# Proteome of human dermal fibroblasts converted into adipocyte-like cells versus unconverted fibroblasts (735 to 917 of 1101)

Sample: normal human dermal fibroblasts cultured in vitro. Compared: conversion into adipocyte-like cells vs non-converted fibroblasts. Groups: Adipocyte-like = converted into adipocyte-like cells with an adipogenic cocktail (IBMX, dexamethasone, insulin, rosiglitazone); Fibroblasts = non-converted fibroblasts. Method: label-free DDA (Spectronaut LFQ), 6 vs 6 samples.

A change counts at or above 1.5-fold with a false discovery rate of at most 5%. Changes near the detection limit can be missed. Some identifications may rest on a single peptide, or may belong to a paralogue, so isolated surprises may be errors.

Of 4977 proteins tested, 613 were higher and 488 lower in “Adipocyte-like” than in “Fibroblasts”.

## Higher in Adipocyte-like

| gene | accession | fold change | same direction in | q |
| --- | --- | --- | --- | --- |
| C15orf40 | Q8WUR7 | 2.2x | 6/6 | 0.04 |
| DBI | P07108 | 2.2x | 6/6 | 0.0008 |
| BNIP3L | O60238 | 2.2x | 6/6 | 0.002 |
| HSPB6 | O14558 | 2.2x | 6/6 | 3e-05 |
| SLC2A10 | O95528 | 2.2x | 6/6 | 0.02 |
| SLC44A1 | Q8WWI5 | 2.2x | 6/6 | 0.009 |
| SFXN1 | Q9H9B4 | 2.2x | 6/6 | 0.0003 |
| PNPLA6 | Q8IY17 | 2.2x | 6/6 | 0.002 |
| CISD1 | Q9NZ45 | 2.2x | 6/6 | 0.006 |
| ERMP1 | Q7Z2K6 | 2.2x | 6/6 | 0.002 |
| ACAD9 | Q9H845 | 2.2x | 6/6 | 0.0008 |
| NDUFC2 | O95298 | 2.2x | 6/6 | 0.002 |
| ACSL3 | O95573 | 2.2x | 6/6 | 3e-06 |
| RAB27A | P51159 | 2.2x | 6/6 | 0.002 |
| SEPHS2 | Q99611 | 2.2x | 6/6 | 0.006 |
| DPP4 | P27487 | 2.2x | 6/6 | 9e-05 |
| GABARAPL2 | P60520 | 2.1x | 6/6 | 0.02 |
| SQOR | Q9Y6N5 | 2.1x | 6/6 | 3e-05 |
| NDUFS4 | O43181 | 2.1x | 6/6 | 3e-05 |
| ABHD10 | Q9NUJ1 | 2.1x | 6/6 | 7e-05 |
| TUBA4A | P68366 | 2.1x | 6/6 | 0.0001 |
| IGF2BP3 | O00425 | 2.1x | 6/6 | 0.001 |
| STEAP2 | Q8NFT2 | 2.1x | 6/6 | 0.02 |
| BDH2 | Q9BUT1 | 2.1x | 6/6 | 0.01 |
| AK4 | P27144 | 2.1x | 6/6 | 0.0002 |
| AHNAK2 | Q8IVF2 | 2.1x | 6/6 | 0.0007 |
| H6PD | O95479 | 2.1x | 6/6 | 0.0004 |
| PLXND1 | Q9Y4D7 | 2.1x | 6/6 | 0.02 |
| MYO1D | O94832 | 2.1x | 6/6 | 7e-05 |
| SLC15A4 | Q8N697 | 2.1x | 6/6 | 0.003 |
| AK3 | Q9UIJ7 | 2.1x | 6/6 | 2e-06 |
| SPARC | P09486 | 2.1x | 6/6 | 0.01 |
| HADH | Q16836 | 2.1x | 6/6 | 3e-06 |
| UGP2 | Q16851 | 2.1x | 6/6 | 0.04 |
| TM7SF3 | Q9NS93 | 2.1x | 6/6 | 0.05 |
| SDHA | P31040 | 2.1x | 6/6 | 0.0005 |
| ALDH1L2 | Q3SY69 | 2.1x | 6/6 | 0.001 |
| TMEM9 | Q9P0T7 | 2.1x | 6/6 | 0.01 |
| GOLM1 | Q8NBJ4 | 2.1x | 6/6 | 0.02 |
| ALDH7A1 | P49419 | 2.1x | 6/6 | 6e-06 |
| LONP1 | K7EKE6 | 2.1x | 6/6 | 9e-05 |
| NDUFB5 | O43674 | 2.1x | 6/6 | 0.001 |
| STOM | P27105 | 2.1x | 6/6 | 2e-07 |
| IVL | P07476 | 2.1x | 5/6 | 0.02 |
| C3 | P01024 | 2.1x | 6/6 | 0.004 |
| MAN1B1 | Q9UKM7 | 2.1x | 6/6 | 0.02 |
| ADD3 | Q9UEY8 | 2.1x | 6/6 | 0.0004 |
| CISD2 | Q8N5K1 | 2.1x | 6/6 | 0.01 |
| MRPL11 | Q9Y3B7 | 2.1x | 6/6 | 0.01 |
| MSMO1 | Q15800 | 2x | 6/6 | 0.02 |
| ETHE1 | O95571 | 2x | 5/6 | 0.03 |
| COX6C | P09669 | 2x | 6/6 | 0.003 |
| KCTD12 | Q96CX2 | 2x | 6/6 | 0.007 |
| SIDT2 | Q8NBJ9 | 2x | 6/6 | 0.02 |
| LAMTOR3 | Q9UHA4 | 2x | 6/6 | 0.003 |
| SPR | P35270 | 2x | 6/6 | 0.0002 |
| CD151 | P48509 | 2x | 6/6 | 0.009 |
| TXNRD2 | Q9NNW7 | 2x | 6/6 | 0.02 |
| HADHB | P55084 | 2x | 6/6 | 1e-06 |
| ACOT1 | Q86TX2 | 2x | 6/6 | 3e-05 |
| MCCC2 | Q9HCC0 | 2x | 6/6 | 0.01 |
| PTPN11 | Q06124 | 2x | 6/6 | 0.003 |
| CAT | P04040 | 2x | 6/6 | 4e-05 |
| CPT2 | P23786 | 2x | 6/6 | 0.0005 |
| MMP2 | P08253 | 2x | 6/6 | 7e-05 |
| MANBA | O00462 | 2x | 5/5 | 0.02 |
| TNS3 | Q68CZ2 | 2x | 6/6 | 0.01 |
| BROX | Q5VW32 | 2x | 5/6 | 0.04 |
| SCO2 | O43819 | 2x | 6/6 | 0.02 |
| CYGB | Q8WWM9 | 2x | 6/6 | 1e-05 |
| COX5B | P10606 | 2x | 6/6 | 0.01 |
| AIFM1 | O95831 | 2x | 6/6 | 8e-06 |
| SCCPDH | Q8NBX0 | 2x | 6/6 | 0.006 |
| CYCS | P99999 | 2x | 6/6 | 0.02 |
| IDH1 | O75874 | 2x | 6/6 | 3e-05 |
| HDDC2 | Q7Z4H3 | 2x | 6/6 | 0.04 |
| COLEC12 | Q5KU26 | 2x | 6/6 | 0.002 |
| TMEM119 | Q4V9L6 | 2x | 6/6 | 0.0005 |
| FDXR | P22570 | 2x | 6/6 | 0.0003 |
| SLC25A1 | P53007 | 2x | 6/6 | 0.002 |
| GCSH | P23434 | 1.9x | 6/6 | 0.02 |
| DCUN1D1 | Q96GG9 | 1.9x | 6/6 | 0.04 |
| GYG1 | P46976 | 1.9x | 6/6 | 0.03 |
| SH3PXD2B | A1X283 | 1.9x | 6/6 | 0.0003 |
| SERINC3 | Q13530 | 1.9x | 6/6 | 0.01 |
| TTYH3 | Q9C0H2 | 1.9x | 6/6 | 0.001 |
| ADD1 | P35611 | 1.9x | 6/6 | 2e-05 |
| SNX6 | Q9UNH7 | 1.9x | 6/6 | 0.02 |
| HSDL2 | Q6YN16 | 1.9x | 6/6 | 0.003 |
| SDC2 | P34741 | 1.9x | 6/6 | 0.008 |
| LYRM4 | Q9HD34 | 1.9x | 6/6 | 0.02 |

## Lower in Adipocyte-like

| gene name | accession | fold change | same direction in | q |
| --- | --- | --- | --- | --- |
| CFL2 | Q9Y281 | 1.9x | 6/6 | 0.0002 |
| PPFIBP1 | Q86W92 | 1.9x | 6/6 | 0.0002 |
| RHOC | P08134 | 1.9x | 6/6 | 0.02 |
| TUBB6 | Q9BUF5 | 1.9x | 6/6 | 0.0001 |
| PALM2AKAP2 | Q9Y2D5 | 1.9x | 6/6 | 5e-06 |
| PIEZO1 | Q92508 | 1.9x | 6/6 | 0.01 |
| PDLIM4 | P50479 | 1.8x | 6/6 | 0.02 |
| OTULIN | Q96BN8 | 1.8x | 6/6 | 0.04 |
| PFN2 | P35080 | 1.8x | 6/6 | 0.0009 |
| HNRNPL | P14866 | 1.8x | 6/6 | 0.0004 |
| SUGT1 | Q9Y2Z0 | 1.8x | 6/6 | 0.03 |
| GNS | P15586 | 1.8x | 6/6 | 0.0008 |
| ATP13A1 | Q9HD20 | 1.8x | 6/6 | 0.03 |
| YIPF5 | Q969M3 | 1.8x | 6/6 | 0.001 |
| STXBP3 | O00186 | 1.8x | 6/6 | 0.02 |
| MAP2K3 | P46734 | 1.8x | 6/6 | 0.003 |
| BAG2 | O95816 | 1.8x | 6/6 | 0.003 |
| LIMS1 | P48059 | 1.8x | 6/6 | 0.0007 |
| DNAJC11 | Q9NVH1 | 1.8x | 6/6 | 0.03 |
| HNRNPA1 | P09651 | 1.8x | 6/6 | 7e-05 |
| UBE3C | Q15386 | 1.8x | 6/6 | 0.04 |
| MYADM | Q96S97 | 1.8x | 6/6 | 0.02 |
| ELAVL1 | Q15717 | 1.8x | 6/6 | 0.002 |
| SURF4 | O15260 | 1.8x | 5/6 | 0.03 |
| DDX17 | Q92841 | 1.8x | 6/6 | 0.0007 |
| VPS4A | Q9UN37 | 1.8x | 6/6 | 0.04 |
| PDLIM7 | Q9NR12 | 1.8x | 6/6 | 0.02 |
| NOLC1 | Q14978 | 1.8x | 6/6 | 0.05 |
| ILF3 | Q12906 | 1.7x | 6/6 | 0.005 |
| EHBP1 | Q8NDI1 | 1.7x | 6/6 | 0.02 |
| UAP1L1 | Q3KQV9 | 1.7x | 6/6 | 0.05 |
| DPP7 | Q9UHL4 | 1.7x | 6/6 | 0.01 |
| VASP | P50552 | 1.7x | 6/6 | 0.002 |
| SLC38A10 | Q9HBR0 | 1.7x | 6/6 | 0.03 |
| STT3A | P46977 | 1.7x | 6/6 | 0.0007 |
| PLEC | Q15149 | 1.7x | 6/6 | 0.0001 |
| P4HA2 | O15460 | 1.7x | 6/6 | 0.0002 |
| ATP2A2 | P16615 | 1.7x | 6/6 | 3e-05 |
| MATR3 | A8MXP9 | 1.7x | 6/6 | 0.0003 |
| CSRP1 | P21291 | 1.7x | 6/6 | 0.0003 |
| PPP1CB | P62140 | 1.7x | 6/6 | 7e-05 |
| LRRFIP2 | Q9Y608 | 1.7x | 6/6 | 0.01 |
| ASAH1 | Q13510 | 1.7x | 6/6 | 0.0007 |
| INA | Q16352 | 1.7x | 6/6 | 0.003 |
| YBX3 | P16989 | 1.7x | 6/6 | 0.01 |
| RBBP4 | Q09028 | 1.7x | 6/6 | 0.01 |
| TBC1D17 | Q9HA65 | 1.7x | 6/6 | 0.02 |
| EIF4G2 | P78344 | 1.7x | 5/6 | 0.03 |
| ALYREF | Q86V81 | 1.7x | 6/6 | 0.005 |
| REEP3 | Q6NUK4 | 1.7x | 6/6 | 0.05 |
| NPC2 | P61916 | 1.7x | 6/6 | 0.006 |
| NDUFV1 | P49821 | 1.7x | 6/6 | 0.03 |
| HNRNPH1 | P31943 | 1.7x | 6/6 | 0.0004 |
| CLIC1 | O00299 | 1.7x | 6/6 | 3e-05 |
| ALDOC | P09972 | 1.7x | 5/6 | 0.03 |
| TIAL1 | Q01085 | 1.7x | 6/6 | 0.01 |
| GIGYF2 | Q6Y7W6 | 1.7x | 6/6 | 0.01 |
| DNAJC3 | Q13217 | 1.7x | 6/6 | 0.009 |
| SLC1A5 | Q15758 | 1.7x | 6/6 | 0.01 |
| ARSB | P15848 | 1.7x | 6/6 | 0.0008 |
| NUCB2 | P80303 | 1.7x | 6/6 | 0.001 |
| SUB1 | P53999 | 1.7x | 6/6 | 0.05 |
| CORO1C | Q9ULV4 | 1.6x | 6/6 | 6e-05 |
| PLA2G15 | Q8NCC3 | 1.6x | 6/6 | 0.04 |
| ACOX1 | Q15067 | 1.6x | 6/6 | 0.02 |
| RBMS1 | P29558 | 1.6x | 6/6 | 0.01 |
| TJP1 | Q07157 | 1.6x | 6/6 | 0.02 |
| TALDO1 | P37837 | 1.6x | 6/6 | 3e-05 |
| GOLGA3 | Q08378 | 1.6x | 6/6 | 0.02 |
| UBA2 | Q9UBT2 | 1.6x | 6/6 | 0.02 |
| RAB11FIP5 | A0A1B0GTL5 | 1.6x | 6/6 | 0.004 |
| ITGB5 | P18084 | 1.6x | 6/6 | 0.02 |
| PRPF40A | O75400 | 1.6x | 6/6 | 0.03 |
| RPL10 | P27635 | 1.6x | 6/6 | 0.005 |
| GART | P22102 | 1.6x | 6/6 | 0.008 |
| PPP1R18 | Q6NYC8 | 1.6x | 5/6 | 0.05 |
| HMGB1 | P09429 | 1.6x | 6/6 | 0.04 |
| C11orf68 | Q9H3H3 | 1.6x | 6/6 | 0.04 |
| RPS23 | P62266 | 1.6x | 6/6 | 0.03 |
| ATG3 | Q9NT62 | 1.6x | 6/6 | 0.006 |
| RPS24 | P62847 | 1.6x | 6/6 | 0.02 |
| ZYX | Q15942 | 1.6x | 6/6 | 0.0007 |
| YIF1A | O95070 | 1.6x | 6/6 | 0.003 |
| FLNA | P21333 | 1.6x | 6/6 | 0.003 |
| AIMP1 | Q12904 | 1.6x | 6/6 | 0.0007 |
| RPS14 | P62263 | 1.6x | 6/6 | 0.001 |
| HNRNPA3 | P51991 | 1.6x | 6/6 | 0.0005 |
| KPNA6 | O60684 | 1.6x | 6/6 | 0.02 |
| HM13 | Q8TCT9 | 1.6x | 6/6 | 0.002 |
| DDX5 | P17844 | 1.6x | 6/6 | 0.0006 |
| FLOT2 | Q14254 | 1.6x | 6/6 | 0.02 |
| PCNA | P12004 | 1.6x | 6/6 | 0.002 |